Title: Sqle – Squalene monooxygenase in Rattus norvegicus [P52020]

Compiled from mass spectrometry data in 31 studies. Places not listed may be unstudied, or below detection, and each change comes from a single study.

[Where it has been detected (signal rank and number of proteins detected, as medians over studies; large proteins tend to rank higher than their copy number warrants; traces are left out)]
INS-1E cells: no. 1700 of 10000 (1 study)
prostate: no. 1400 of 3900 (1 study)
spleen: no. 1200 of 2600 (1 study)
cultured neuronal cells: no. 2000 of 6300 (1 study)
liver: no. 1400 of 3000 (8 studies, middle half 1300 to 1500)
PC12 cells: no. 1600 of 3600 (1 study)
INS-1 832/13 cells: no. 1700 of 3200 (1 study)
cortical neurons: no. 2100 of 3300 (2 studies, 1300 to 2900)
spinal cord: no. 2700 of 4900 (3 studies, 1900 to 3200)
oligodendrocyte precursor cells: no. 2400 of 3400 (1 study)
trigeminal ganglion: no. 3000 of 4800 (1 study)
bone marrow mesenchymal stromal cells: no. 3700 of 7300 (1 study)
atrial cardiomyocytes: no. 2900 of 4400 (1 study)
lung: no. 3700 of 6400 (2 studies, 1800 to 5500)
INS-1 cells: no. 3400 of 5000 (1 study)
neurointermediate lobe of pituitary: no. 4800 of 7000 (1 study)

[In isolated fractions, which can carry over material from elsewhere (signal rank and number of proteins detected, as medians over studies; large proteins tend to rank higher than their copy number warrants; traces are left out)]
INS-1E cells, membranes: no. 730 of 9300 (1 study)
liver, microsomes: no. 850 of 5400 (1 study)
INS-1E cells, nucleus: no. 2700 of 9300 (1 study)

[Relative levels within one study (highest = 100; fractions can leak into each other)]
fractions of INS-1E cells: membranes 100, whole 39, nucleus 20

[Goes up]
bile acid diet (1% w/w, 10 days) vs control diet — colonic epithelial cells isolated from male Wistar Munich rats — 1.5× (n=5)
high-dose disulfiram vs control diet — liver of adult male Sprague-Dawley rats fed a standard diet — 2× (n=8)
24 h after oleic acid vs before treatment — lung tissue of rats — 2× (n=3)

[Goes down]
thapsigargin 200 nM (24 h) vs untreated — rat INS-1E insulinoma cells — 1.8× (n=2)
7-day myotubes vs undifferentiated myoblasts — membrane-enriched fraction of rat L6 myoblast cell line differentiated into myotubes — 1.9× (n=3)
ZSF1 obese HFpEF vs WKY control — liver of rats — 2.1× (n=5)
Torin1 vs untreated, wild type — rat RCS chondrosarcoma cells — 1.6× (n=4)

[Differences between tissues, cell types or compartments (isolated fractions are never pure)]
membrane fraction vs total lysate — Rattus norvegicus INS-1E cells — 2.1× higher (n=3)
nucleus vs total lysate — Rattus norvegicus INS-1E cells — 2× lower (n=3)